**Bacillus subtilis acsA, Acetyl-coenzyme A synthetase**

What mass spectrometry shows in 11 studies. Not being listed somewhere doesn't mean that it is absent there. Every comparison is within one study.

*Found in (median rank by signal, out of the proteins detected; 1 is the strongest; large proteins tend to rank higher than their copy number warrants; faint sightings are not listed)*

cultured cells: no. 350 of 1700 (7 studies, 61 to 1100)
pellicle biofilm: no. 510 of 2500 (1 study)

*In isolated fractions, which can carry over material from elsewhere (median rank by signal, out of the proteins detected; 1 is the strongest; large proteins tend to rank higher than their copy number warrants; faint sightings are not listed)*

cultured cells, cytosol: no. 150 of 800 (1 study)
cultured cells, soluble fraction: no. 480 of 1700 (1 study)

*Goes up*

1 mM diamide for 1 h vs untreated control — cytosolic proteins of Bacillus subtilis 168 trp+ grown in Belitsky minimal medium — 5.6x (n=3)
3% ethanol (60 min) vs untreated — Bacillus subtilis PY79 wild-type cells — 180x (n=3)
3% ethanol (60 min) vs untreated, in stressosome deletion strain — Bacillus subtilis PY79 cells with clean deletion of rsbRA-rsbS and all other stressosome components — 49x (n=3)
3% ethanol (60 min) vs untreated, in rsbRA/rsbS stop-codon strain — Bacillus subtilis PY79 cells with stop codons in rsbRA and rsbS and deletion of other stressosome components — 90x (n=3)
transition phase vs late exponential phase, wild type — Bacillus subtilis 168 cells grown in LB — 7.2x (n=4)
transition phase vs late exponential phase, ymcA deletion — Bacillus subtilis 168 cells grown in LB — 3.2x (n=4)
transition phase vs late exponential phase, (p)ppGpp0 mutant — Bacillus subtilis 168 cells grown in LB — 3.1x (n=4)

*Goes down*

rosA deletion vs wild type — Bacillus subtilis cells grown in LB to mid-exponential phase — 3.8x (n=3)
60 min at 54 °C vs before heat shock, ymcA deletion — Bacillus subtilis cultures grown in LB medium at 37 °C — 2.4x (n=3)
ymcA deletion vs wild type, 60 min after shift to 54 °C — Bacillus subtilis cultures grown in LB medium at 37 °C — 2.8x (n=3)